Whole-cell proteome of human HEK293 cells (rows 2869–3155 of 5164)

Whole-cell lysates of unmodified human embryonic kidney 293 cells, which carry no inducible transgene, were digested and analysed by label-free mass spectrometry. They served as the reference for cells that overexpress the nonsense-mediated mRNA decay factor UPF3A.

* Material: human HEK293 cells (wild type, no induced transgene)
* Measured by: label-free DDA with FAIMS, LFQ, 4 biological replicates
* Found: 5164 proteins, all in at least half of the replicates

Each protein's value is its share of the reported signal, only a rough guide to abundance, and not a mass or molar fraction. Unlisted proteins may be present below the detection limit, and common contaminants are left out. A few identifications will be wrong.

gene name,protein id,name,amount (ppm),detected in
MLH1,P40692,DNA mismatch repair protein Mlh1,44,4/4
UTP20,O75691,Small subunit processome component 20 homolog,44,4/4
BAG3,O95817,BAG family molecular chaperone regulator 3,44,4/4
SLC27A2,O14975,Long-chain fatty acid transport protein 2,44,4/4
GOPC,Q9HD26,Golgi-associated PDZ and coiled-coil motif-containing protein,44,4/4
NDC80,O14777,Kinetochore protein NDC80 homolog,44,4/4
CDS2,O95674,Phosphatidate cytidylyltransferase 2,44,4/4
ARFIP1,P53367,Arfaptin-1,44,4/4
GALM,Q96C23,Galactose mutarotase,44,4/4
MKLN1,Q9UL63,Muskelin,44,4/4
MTMR2,Q13614,"Phosphatidylinositol-3,5-bisphosphate 3-phosphatase MTMR2",44,3/4
PRKCH,P24723,Protein kinase C eta type,44,4/4
DCAKD,Q8WVC6,Dephospho-CoA kinase domain-containing protein,44,4/4
CLASP2,O75122,CLIP-associating protein 2,44,4/4
HPF1,Q9NWY4,Histone PARylation factor 1,44,4/4
EARS2,Q5JPH6,"Nondiscriminating glutamyl-tRNA synthetase EARS2, mitochondrial",44,4/4
TAF7,Q15545,Transcription initiation factor TFIID subunit 7,44,3/4
INTS13,Q9NVM9,Integrator complex subunit 13,44,4/4
NCBP2,P52298,Nuclear cap-binding protein subunit 2,43,4/4
UBQLN2,Q9UHD9,Ubiquilin-2,43,4/4
MARK2,Q7KZI7,Serine/threonine-protein kinase MARK2,43,4/4
DIP2B,Q9P265,Disco-interacting protein 2 homolog B,43,4/4
TRIM33,Q9UPN9,E3 ubiquitin-protein ligase TRIM33,43,4/4
UBE3C,Q15386,Ubiquitin-protein ligase E3C,43,4/4
HS2ST1,Q7LGA3,Heparan sulfate 2-O-sulfotransferase 1,43,4/4
MTX2,O75431,Metaxin-2,43,4/4
GCLC,P48506,Glutamate--cysteine ligase catalytic subunit,43,4/4
CNOT2,Q9NZN8,CCR4-NOT transcription complex subunit 2,43,4/4
HAUS3,Q68CZ6,HAUS augmin-like complex subunit 3,43,4/4
PON2,Q15165,Serum paraoxonase/arylesterase 2,43,4/4
SIN3A,Q96ST3,Paired amphipathic helix protein Sin3a,43,4/4
CNOT11,Q9UKZ1,CCR4-NOT transcription complex subunit 11,43,4/4
ATP6V1G1,O75348,V-type proton ATPase subunit G 1,43,4/4
THOC1,Q96FV9,THO complex subunit 1,43,4/4
ABCA3,Q99758,Phospholipid-transporting ATPase ABCA3,43,3/4
TMEM201,Q5SNT2,Transmembrane protein 201,43,4/4
SLC25A22,Q9H936,Mitochondrial glutamate carrier 1,43,4/4
CYFIP2,Q96F07,Cytoplasmic FMR1-interacting protein 2,43,4/4
NCAPD3,P42695,Condensin-2 complex subunit D3,43,4/4
DVL2,O14641,Segment polarity protein dishevelled homolog DVL-2,43,4/4
GTSE1,Q9NYZ3,G2 and S phase-expressed protein 1,43,4/4
METTL13,Q8N6R0,eEF1A lysine and N-terminal methyltransferase,43,4/4
IREB2,P48200,Iron-responsive element-binding protein 2,43,4/4
ANAPC10,Q9UM13,Anaphase-promoting complex subunit 10,43,4/4
MACROD1,Q9BQ69,ADP-ribose glycohydrolase MACROD1,43,3/4
PALS2,Q9NZW5,Protein PALS2,43,4/4
MEPCE,Q7L2J0,7SK snRNA methylphosphate capping enzyme,43,4/4
AKTIP,Q9H8T0,AKT-interacting protein,43,4/4
C6orf120,Q7Z4R8,UPF0669 protein C6orf120,43,4/4
MAIP1,Q8WWC4,"m-AAA protease-interacting protein 1, mitochondrial",43,4/4
SAAL1,Q96ER3,Protein SAAL1,43,4/4
DOCK8,Q8NF50,Dedicator of cytokinesis protein 8,43,2/4
ACAD11,Q709F0,Acyl-CoA dehydrogenase family member 11,42,4/4
PIP4K2C,Q8TBX8,Phosphatidylinositol 5-phosphate 4-kinase type-2 gamma,42,4/4
LSM1,O15116,U6 snRNA-associated Sm-like protein LSm1,42,4/4
NAF1,Q96HR8,H/ACA ribonucleoprotein complex non-core subunit NAF1,42,4/4
SLC30A7,Q8NEW0,Zinc transporter 7,42,4/4
MAP7D3,Q8IWC1,MAP7 domain-containing protein 3,42,4/4
AP1S2,P56377,AP-1 complex subunit sigma-2,42,4/4
FAM114A2,Q9NRY5,Protein FAM114A2,42,4/4
THG1L,Q9NWX6,Probable tRNA(His) guanylyltransferase,42,4/4
BCKDHA,P12694,"2-oxoisovalerate dehydrogenase subunit alpha, mitochondrial",42,4/4
ANAPC1,Q9H1A4,Anaphase-promoting complex subunit 1,42,4/4
QPCTL,Q9NXS2,Glutaminyl-peptide cyclotransferase-like protein,42,4/4
SLBP,Q14493,Histone RNA hairpin-binding protein,42,4/4
STK38L,Q9Y2H1,Serine/threonine-protein kinase 38-like,42,4/4
MRPL20,Q9BYC9,Large ribosomal subunit protein bL20m,42,4/4
SGPL1,O95470,Sphingosine-1-phosphate lyase 1,42,4/4
BCKDK,O14874,Branched-chain alpha-ketoacid dehydrogenase kinase,42,4/4
TASOR,Q9UK61,Protein TASOR,42,4/4
CAP2,P40123,Adenylyl cyclase-associated protein 2,42,4/4
FADS2,O95864,Acyl-CoA 6-desaturase,42,4/4
KAT7,O95251,Histone acetyltransferase KAT7,42,4/4
SNCA,P37840,Alpha-synuclein,42,4/4
WASF1,Q92558,Actin-binding protein WASF1,42,4/4
SLIRP,Q9GZT3,"SRA stem-loop-interacting RNA-binding protein, mitochondrial",42,3/4
MORF4L2,Q15014,Mortality factor 4-like protein 2,42,4/4
MTHFS,P49914,5-formyltetrahydrofolate cyclo-ligase,42,4/4
POLRMT,O00411,"DNA-directed RNA polymerase, mitochondrial",42,4/4
VIRMA,Q69YN4,Protein virilizer homolog,42,4/4
CTPS2,Q9NRF8,CTP synthase 2,42,4/4
MTOR,P42345,Serine/threonine-protein kinase mTOR,42,4/4
SNTB2,Q13425,Beta-2-syntrophin,42,4/4
CRELD2,Q6UXH1,Protein disulfide isomerase CRELD2,42,4/4
IFIT5,Q13325,Interferon-induced protein with tetratricopeptide repeats 5,42,4/4
HOOK1,Q9UJC3,Protein Hook homolog 1,42,4/4
BPNT2,Q9NX62,"Golgi-resident adenosine 3',5'-bisphosphate 3'-phosphatase",41,4/4
TONSL,Q96HA7,Tonsoku-like protein,41,4/4
PIGS,Q96S52,GPI-anchor transamidase component PIGS,41,4/4
PDLIM7,Q9NR12,PDZ and LIM domain protein 7,41,4/4
DYNC2H1,Q8NCM8,Cytoplasmic dynein 2 heavy chain 1,41,4/4
HIBADH,P31937,"3-hydroxyisobutyrate dehydrogenase, mitochondrial",41,4/4
RAB23,Q9ULC3,Ras-related protein Rab-23,41,4/4
EHD1,Q9H4M9,EH domain-containing protein 1,41,4/4
SNX3,O60493,Sorting nexin-3,41,4/4
PREPL,Q4J6C6,Prolyl endopeptidase-like,41,4/4
RNF214,Q8ND24,RING finger protein 214,41,4/4
RPAP2,Q8IXW5,Putative RNA polymerase II subunit B1 CTD phosphatase RPAP2,41,4/4
SPTBN2,O15020,"Spectrin beta chain, non-erythrocytic 2",41,4/4
AACS,Q86V21,Acetoacetyl-CoA synthetase,41,4/4
FTH1,P02794,Ferritin heavy chain,41,4/4
MYO18A,Q92614,Unconventional myosin-XVIIIa,41,4/4
CLCC1,Q96S66,Chloride channel CLIC-like protein 1,41,4/4
JPT2,Q9H910,Jupiter microtubule associated homolog 2,41,4/4
KIF4A,O95239,Chromosome-associated kinesin KIF4A,41,4/4
CPT2,P23786,"Carnitine O-palmitoyltransferase 2, mitochondrial",41,4/4
TXNDC9,O14530,Thioredoxin domain-containing protein 9,41,4/4
SRGAP2,O75044,SLIT-ROBO Rho GTPase-activating protein 2,41,4/4
PALD1,Q9ULE6,Paladin,41,4/4
DNAJC5,Q9H3Z4,DnaJ homolog subfamily C member 5,41,4/4
AASS,Q9UDR5,"Alpha-aminoadipic semialdehyde synthase, mitochondrial",41,4/4
CTU1,Q7Z7A3,Cytoplasmic tRNA 2-thiolation protein 1,41,4/4
GPKOW,Q92917,G-patch domain and KOW motifs-containing protein,41,4/4
FLII,Q13045,Protein flightless-1 homolog,41,4/4
SETD7,Q8WTS6,Histone-lysine N-methyltransferase SETD7,41,4/4
NCAPG2,Q86XI2,Condensin-2 complex subunit G2,41,4/4
BID,P55957,BH3-interacting domain death agonist,41,4/4
KIF22,Q14807,Kinesin-like protein KIF22,41,4/4
RABEP1,Q15276,Rab GTPase-binding effector protein 1,41,4/4
RP2,O75695,Protein XRP2,41,4/4
GTF2E2,P29084,Transcription initiation factor IIE subunit beta,41,4/4
TMT1A,Q9H8H3,Thiol S-methyltransferase TMT1A,41,3/4
PIGT,Q969N2,GPI-anchor transamidase component PIGT,41,4/4
TOX4,O94842,TOX high mobility group box family member 4,41,4/4
URB1,O60287,Nucleolar pre-ribosomal-associated protein 1,41,4/4
GMPR2,Q9P2T1,GMP reductase 2,41,4/4
TXNRD2,Q9NNW7,"Thioredoxin reductase 2, mitochondrial",41,4/4
ARIH2,O95376,E3 ubiquitin-protein ligase ARIH2,41,4/4
PIH1D1,Q9NWS0,PIH1 domain-containing protein 1,41,4/4
TPD52,P55327,Tumor protein D52,41,4/4
MBD3,O95983,Methyl-CpG-binding domain protein 3,41,4/4
LIPA,P38571,Lysosomal acid lipase/cholesteryl ester hydrolase,41,4/4
RIOK2,Q9BVS4,Serine/threonine-protein kinase RIO2,40,4/4
EXOC1,Q9NV70,Exocyst complex component 1,40,4/4
SACS,Q9NZJ4,Sacsin,40,4/4
PXN,P49023,Paxillin,40,4/4
FLAD1,Q8NFF5,FAD synthase,40,4/4
UTRN,P46939,Utrophin,40,4/4
ZYX,Q15942,Zyxin,40,4/4
NEDD8,Q15843,Ubiquitin-like protein NEDD8,40,3/4
FASTKD2,Q9NYY8,"FAST kinase domain-containing protein 2, mitochondrial",40,4/4
SRFBP1,Q8NEF9,Serum response factor-binding protein 1,40,4/4
SPATS2L,Q9NUQ6,SPATS2-like protein,40,4/4
PCYT1A,P49585,Choline-phosphate cytidylyltransferase A,40,4/4
THYN1,Q9P016,Thymocyte nuclear protein 1,40,4/4
GPR180,Q86V85,Integral membrane protein GPR180,40,4/4
NTHL1,P78549,Endonuclease III-like protein 1,40,4/4
PHF8,Q9UPP1,Histone lysine demethylase PHF8,40,4/4
MID1,O15344,E3 ubiquitin-protein ligase Midline-1,40,4/4
SEC61B,P60468,Protein transport protein Sec61 subunit beta,40,4/4
WDHD1,O75717,WD repeat and HMG-box DNA-binding protein 1,40,4/4
WASHC5,Q12768,WASH complex subunit 5,40,4/4
EPN1,Q9Y6I3,Epsin-1,40,4/4
DHRS7B,Q6IAN0,Dehydrogenase/reductase SDR family member 7B,40,4/4
ATL2,Q8NHH9,Atlastin-2,40,4/4
MPHOSPH6,Q99547,M-phase phosphoprotein 6,40,4/4
LEMD2,Q8NC56,LEM domain-containing protein 2,40,4/4
ARL2BP,Q9Y2Y0,ADP-ribosylation factor-like protein 2-binding protein,40,3/4
AKT1,P31749,RAC-alpha serine/threonine-protein kinase,40,4/4
CSNK1E,P49674,Casein kinase I isoform epsilon,40,4/4
TMEM205,Q6UW68,Transmembrane protein 205,40,2/4
DHX8,Q14562,ATP-dependent RNA helicase DHX8,40,4/4
SVIL,O95425,Supervillin,40,4/4
ATP13A1,Q9HD20,Endoplasmic reticulum transmembrane helix translocase,40,4/4
UPF3B,Q9BZI7,Regulator of nonsense transcripts 3B,40,4/4
ROCK2,O75116,Rho-associated protein kinase 2,40,4/4
MEAK7,Q6P9B6,MTOR-associated protein MEAK7,40,4/4
INTS3,Q68E01,Integrator complex subunit 3,40,4/4
ARPC3,O15145,Actin-related protein 2/3 complex subunit 3,40,4/4
POLR3E,Q9NVU0,DNA-directed RNA polymerase III subunit RPC5,40,4/4
ALG6,Q9Y672,"Dolichyl pyrophosphate Man9GlcNAc2 alpha-1,3-glucosyltransferase",40,4/4
COG7,P83436,Conserved oligomeric Golgi complex subunit 7,40,4/4
NUTF2,P61970,Nuclear transport factor 2,40,4/4
SNAP29,O95721,Synaptosomal-associated protein 29,40,4/4
RPUSD2,Q8IZ73,Pseudouridylate synthase RPUSD2,40,4/4
ZNF438,Q7Z4V0,Zinc finger protein 438,39,2/4
PPIG,Q13427,Peptidyl-prolyl cis-trans isomerase G,39,4/4
ZFYVE16,Q7Z3T8,Zinc finger FYVE domain-containing protein 16,39,4/4
MTMR1,Q13613,Phosphatidylinositol-3-phosphate phosphatase MTMR1,39,4/4
PSMG3,Q9BT73,Proteasome assembly chaperone 3,39,4/4
RSF1,Q96T23,Remodeling and spacing factor 1,39,4/4
PREB,Q9HCU5,Guanine nucleotide-exchange factor SEC12,39,4/4
BUD23,O43709,18S rRNA (guanine-N(7))-methyltransferase,39,4/4
FTSJ1,Q9UET6,tRNA (cytidine(32)/guanosine(34)-2'-O)-methyltransferase,39,3/4
ZNF106,Q9H2Y7,Zinc finger protein 106,39,4/4
ACSF3,Q4G176,"Malonate--CoA ligase ACSF3, mitochondrial",39,4/4
MAK16,Q9BXY0,Protein MAK16 homolog,39,4/4
COQ9,O75208,"Ubiquinone biosynthesis protein COQ9, mitochondrial",39,4/4
TIMMDC1,Q9NPL8,"Complex I assembly factor TIMMDC1, mitochondrial",39,4/4
BABAM2,Q9NXR7,BRISC and BRCA1-A complex member 2,39,4/4
RNGTT,O60942,mRNA-capping enzyme,39,4/4
CFAP36,Q96G28,Cilia- and flagella-associated protein 36,39,4/4
CAMK1,Q14012,Calcium/calmodulin-dependent protein kinase type 1,39,4/4
PLD1,Q13393,Phospholipase D1,39,4/4
NFYC,Q13952,Nuclear transcription factor Y subunit gamma,39,4/4
PMM2,O15305,Phosphomannomutase 2,39,4/4
ERBIN,Q96RT1,Erbin,39,4/4
ARRB1,P49407,Beta-arrestin-1,39,4/4
GAA,P10253,Lysosomal alpha-glucosidase,39,4/4
HGH1,Q9BTY7,Protein HGH1 homolog,39,4/4
PACSIN3,Q9UKS6,Protein kinase C and casein kinase substrate in neurons protein 3,39,4/4
BCAS2,O75934,Pre-mRNA-splicing factor SPF27,39,4/4
KYAT1,Q16773,Kynurenine--oxoglutarate transaminase 1,39,4/4
HEATR3,Q7Z4Q2,HEAT repeat-containing protein 3,39,4/4
TRRAP,Q9Y4A5,Transformation/transcription domain-associated protein,39,4/4
LARS2,Q15031,"Leucine--tRNA ligase, mitochondrial",39,4/4
CXorf38,Q8TB03,Uncharacterized protein CXorf38,39,4/4
OCRL,Q01968,Inositol polyphosphate 5-phosphatase OCRL,39,4/4
TRA2A,Q13595,Transformer-2 protein homolog alpha,39,4/4
NECTIN2,Q92692,Nectin-2,39,4/4
TMEM263,Q8WUH6,Transmembrane protein 263,39,4/4
SLC38A1,Q9H2H9,Sodium-coupled neutral amino acid symporter 1,39,4/4
PKP2,Q99959,Plakophilin-2,39,4/4
VPS33B,Q9H267,Vacuolar protein sorting-associated protein 33B,39,4/4
XPNPEP3,Q9NQH7,Xaa-Pro aminopeptidase 3,39,4/4
AKAP8,O43823,A-kinase anchor protein 8,39,4/4
DERL2/DERL3,Q9GZP9,Derlin-2,39,4/4
ZPR1,O75312,Zinc finger protein ZPR1,39,4/4
WTAP,Q15007,Pre-mRNA-splicing regulator WTAP,39,4/4
C9orf78,Q9NZ63,Splicing factor C9orf78,39,4/4
TCF20,Q9UGU0,Transcription factor 20,39,4/4
ELOA,Q14241,Elongin-A,39,4/4
SMPD4,Q9NXE4,Sphingomyelin phosphodiesterase 4,39,4/4
TP53RK,Q96S44,EKC/KEOPS complex subunit TP53RK,39,4/4
GPT2,Q8TD30,Alanine aminotransferase 2,39,4/4
HDHD2,Q9H0R4,Haloacid dehalogenase-like hydrolase domain-containing protein 2,39,4/4
PINX1,Q96BK5,PIN2/TERF1-interacting telomerase inhibitor 1,38,4/4
EPHA2,P29317,Ephrin type-A receptor 2,38,4/4
LAMTOR1,Q6IAA8,Ragulator complex protein LAMTOR1,38,4/4
TIA1,P31483,Cytotoxic granule associated RNA binding protein TIA1,38,4/4
MSI1,O43347,RNA-binding protein Musashi homolog 1,38,4/4
KIF20A,O95235,Kinesin-like protein KIF20A,38,4/4
SRC,P12931,Proto-oncogene tyrosine-protein kinase Src,38,4/4
ISY1,Q9ULR0,Pre-mRNA-splicing factor ISY1 homolog,38,4/4
EHMT1,Q9H9B1,Histone-lysine N-methyltransferase EHMT1,38,4/4
VPS26B,Q4G0F5,Vacuolar protein sorting-associated protein 26B,38,4/4
PRAF2,O60831,PRA1 family protein 2,38,4/4
TBC1D23,Q9NUY8,TBC1 domain family member 23,38,3/4
GOLPH3L,Q9H4A5,Golgi phosphoprotein 3-like,38,4/4
ERP29,P30040,Endoplasmic reticulum resident protein 29,38,4/4
TMEM65,Q6PI78,Transmembrane protein 65,38,4/4
MRPL24,Q96A35,Large ribosomal subunit protein uL24m,38,4/4
DCPS,Q96C86,m7GpppX diphosphatase,38,4/4
CYB5R4,Q7L1T6,Cytochrome b5 reductase 4,38,4/4
PRPF39,Q86UA1,Pre-mRNA-processing factor 39,38,4/4
LENG8,Q96PV6,Leukocyte receptor cluster member 8,38,4/4
NHERF2,Q15599,Na(+)/H(+) exchange regulatory cofactor NHE-RF2,38,4/4
PTBP3,O95758,Polypyrimidine tract-binding protein 3,38,4/4
PPOX,P50336,Protoporphyrinogen oxidase,38,4/4
AP1G2,O75843,AP-1 complex subunit gamma-like 2,38,4/4
PPIL2,Q13356,RING-type E3 ubiquitin-protein ligase PPIL2,38,4/4
STX18,Q9P2W9,Syntaxin-18,38,4/4
SNX7,Q9UNH6,Sorting nexin-7,38,4/4
SDF2,Q99470,Stromal cell-derived factor 2,38,4/4
MTF2,Q9Y483,Metal-response element-binding transcription factor 2,38,4/4
USP22,Q9UPT9,Ubiquitin carboxyl-terminal hydrolase 22,38,4/4
SPOUT1,Q5T280,28S rRNA (uridine-N(3))-methyltransferase,38,4/4
NSUN5,Q96P11,28S rRNA (cytosine-C(5))-methyltransferase,38,4/4
ZNF622,Q969S3,Cytoplasmic 60S subunit biogenesis factor ZNF622,38,4/4
SUZ12,Q15022,Polycomb protein SUZ12,38,4/4
FKBP9,O95302,Peptidyl-prolyl cis-trans isomerase FKBP9,38,4/4
GRPEL2,Q8TAA5,"GrpE protein homolog 2, mitochondrial",38,4/4
RRAGA/RRAGB,Q7L523,Ras-related GTP-binding protein A,38,4/4
ZFPL1,O95159,Zinc finger protein-like 1,37,4/4
PLXNB2,O15031,Plexin-B2,37,4/4
MRPL40,Q9NQ50,Large ribosomal subunit protein mL40,37,4/4
HIRA,P54198,Protein HIRA,37,4/4
NR3C1,P04150,Glucocorticoid receptor,37,4/4
STT3B,Q8TCJ2,Dolichyl-diphosphooligosaccharide--protein glycosyltransferase subunit STT3B,37,4/4
ARPC5L,Q9BPX5,Actin-related protein 2/3 complex subunit 5-like protein,37,4/4
YIF1B,Q5BJH7,Protein YIF1B,37,4/4
SNF8,Q96H20,Vacuolar-sorting protein SNF8,37,4/4
RAB5A,P20339,Ras-related protein Rab-5A,37,4/4
GINS1,Q14691,DNA replication complex GINS protein PSF1,37,4/4
ANKHD1,Q8IWZ3,Ankyrin repeat and KH domain-containing protein 1,37,4/4
GAN,Q9H2C0,Gigaxonin,37,4/4
MCU,Q8NE86,"Calcium uniporter protein, mitochondrial",37,4/4
PTPN13,Q12923,Tyrosine-protein phosphatase non-receptor type 13,37,4/4
BAZ1A,Q9NRL2,Bromodomain adjacent to zinc finger domain protein 1A,37,4/4
SCAF1,Q9H7N4,"Splicing factor, arginine/serine-rich 19",37,4/4
CMSS1,Q9BQ75,Protein CMSS1,37,4/4
SUN1,O94901,SUN domain-containing protein 1,37,4/4
STAU2,Q9NUL3,Double-stranded RNA-binding protein Staufen homolog 2,37,4/4
ECD,O95905,Protein ecdysoneless homolog,37,4/4
MED1,Q15648,Mediator of RNA polymerase II transcription subunit 1,37,4/4
GAK,O14976,Cyclin-G-associated kinase,37,4/4
GABPA,Q06546,GA-binding protein alpha chain,37,4/4